## MET4 Transcriptional activator of sulfur metabolism MET4 in Saccharomyces cerevisiae

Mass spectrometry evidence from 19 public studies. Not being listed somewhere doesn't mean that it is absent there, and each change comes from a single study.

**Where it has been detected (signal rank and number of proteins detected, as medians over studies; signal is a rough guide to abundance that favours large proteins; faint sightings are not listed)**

* cultured cells; rank 2600 of 4100 (9 studies, middle half 2200 to 2800)

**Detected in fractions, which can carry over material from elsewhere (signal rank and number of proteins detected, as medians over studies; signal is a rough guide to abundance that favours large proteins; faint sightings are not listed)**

* cultured cells, chromatin; rank 800 of 4300 (2 studies, 490 to 1100)

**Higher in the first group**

* 2 h recovery vs YPE growth, wild type, in Saccharomyces cerevisiae cells: 1.7× (n=3)

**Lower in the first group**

* Zeocin vs untreated, in wild-type cells, in chromatin fraction of alpha-factor G1-arrested Saccharomyces cerevisiae cells: 2.2× (n=3)
* rrp6 deletion vs wild type, both naive, in Saccharomyces cerevisiae BY4741 rrp6 deletion cells vs Saccharomyces cerevisiae BY4741 wild-type cells: 1.7× (n=4)
* 2 h glycerol at 37°C vs glucose, wild type, in Saccharomyces cerevisiae BY4741 cells: 1.8× (n=4)
* desiccated and rehydrated soluble fraction vs total lysate, in clarified lysate of Saccharomyces cerevisiae BY4742 cells from log-phase culture: 2× (n=3)
* 2 ug/ml tunicamycin (3 h) vs untreated, in whole-cell homogenate of Saccharomyces cerevisiae (strain SSY122) cells grown in SCD medium: quantified only in untreated (n=3)

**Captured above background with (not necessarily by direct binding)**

* telomeric DNA bait vs control DNA bait pull-down, in pull-downs with DNA baits from soluble protein extracts of wild-type Saccharomyces cerevisiae cells: 5.6× (n=4)

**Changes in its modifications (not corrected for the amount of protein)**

* S306 phosphorylation (P32389): nitrogen starvation vs exponential growth, wild type, in Saccharomyces cerevisiae wild-type cells grown in synthetic dextrose complete medium: 3.2× higher (n=6)
* S307 phosphorylation (P32389): nitrogen starvation vs exponential growth, wild type, in Saccharomyces cerevisiae wild-type cells grown in synthetic dextrose complete medium: 3.4× higher (n=6)
* S416 phosphorylation (P32389): nitrogen starvation vs exponential growth, wild type, in Saccharomyces cerevisiae wild-type cells grown in synthetic dextrose complete medium: 1.6× higher (n=6)
* S528 phosphorylation (P32389): rapamycin for 1 h vs untreated, in npr1 deletion cells, in Saccharomyces cerevisiae cells grown in synthetic dextrose complete medium: 1.5× higher (n=3)
* S528 phosphorylation (P32389): 8 days of starvation vs exponential growth, both untreated, in Saccharomyces cerevisiae cells grown in SD medium: quantified only in day 8 untreated (n=3)
* S549 phosphorylation (P32389): nocodazole mitotic arrest (90 min) vs early S-phase (30 min) after release from G1, in W303 Saccharomyces cerevisiae cells synchronized in G1 with alpha factor and released: 1.7× lower (n=3)
* S564 phosphorylation (P32389): starvation vs exponential growth, in Saccharomyces cerevisiae BY4741 cells: 2× lower (n=2)
* T206 phosphorylation (P32389): nitrogen starvation vs exponential growth, wild type, in Saccharomyces cerevisiae wild-type cells grown in synthetic dextrose complete medium: 2.8× higher (n=6)
* T302 phosphorylation (P32389): heat shock vs exponential growth, both untreated, in Saccharomyces cerevisiae cells grown in SD medium: quantified only in heat shock untreated (n=3)